## Putative glucose-6-phosphate 1-epimerase (PP_1020), Pseudomonas putida

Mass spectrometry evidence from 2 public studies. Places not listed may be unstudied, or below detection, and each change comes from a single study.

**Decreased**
  acetate vs glucose as carbon source — Pseudomonas putida KT2440 wild-type strain cultures — quantified only in WT glucose (n=3)
  48 h vs 8 h in deepwell plates — Pseudomonas putida KT2440 engineered strain 2595 — quantified only in deepwell 8 h (n=3)
  24 h vs 8 h in tubes — Pseudomonas putida KT2440 engineered strain 2595 — quantified only in tube 8 h (n=3)
  48 h vs 8 h in tubes — Pseudomonas putida KT2440 engineered strain 2595 — quantified only in tube 8 h (n=3)